## Homo sapiens SOX17, Transcription factor SOX-17

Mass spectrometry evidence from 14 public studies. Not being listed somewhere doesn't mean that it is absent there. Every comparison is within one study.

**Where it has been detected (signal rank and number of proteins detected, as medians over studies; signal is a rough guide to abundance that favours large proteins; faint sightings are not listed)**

hESC-derived organoids | no. 2000 of 7200 (1 study)
endometrium | no. 1500 of 4000 (1 study)
Ishikawa cells | no. 1900 of 5400 (2 studies, 1600 to 2200)
tumor | no. 3000 of 6200 (1 study)
ovarian tumor | no. 3400 of 6800 (2 studies, 3300 to 3600)
low-grade serous ovarian carcinoma cell lines | no. 3300 of 5500 (1 study)
OVCAR-3 cells | no. 3600 of 6000 (2 studies, 660 to 6500)

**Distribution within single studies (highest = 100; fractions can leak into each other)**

CAL-51 cells 100, HCC1143 cells 16, MDA-MB-157 cells 14, HCC38 cells 12, down to T47D cells 8

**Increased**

Torin plus CK2 inhibitor vs Torin alone, in cultured human cells (FamC set): 1.5x (n=4)
day 4 of differentiation vs day 0 iPSCs, in human Ff-I01 iPSCs differentiated into hepatocyte-like cells in 2D culture: 34x (n=2)
day 7 of differentiation vs day 0 iPSCs, in human Ff-I01 iPSCs differentiated into hepatocyte-like cells in 2D culture: 16x (n=3)
day 9 of differentiation vs day 0 iPSCs, in human Ff-I01 iPSCs differentiated into hepatocyte-like cells in 2D culture: 7.7x (n=3)
day 11 of differentiation vs day 0 iPSCs, in human Ff-I01 iPSCs differentiated into hepatocyte-like cells in 2D culture: 2.7x (n=3)
day 21 of differentiation vs day 0 iPSCs, in human Ff-I01 iPSCs differentiated into hepatocyte-like cells in 2D culture: 1.6x (n=3)

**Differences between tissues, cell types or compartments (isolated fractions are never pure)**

HLE cells vs PH5CH hepatocytes, in Homo sapiens: 540x lower (n=3)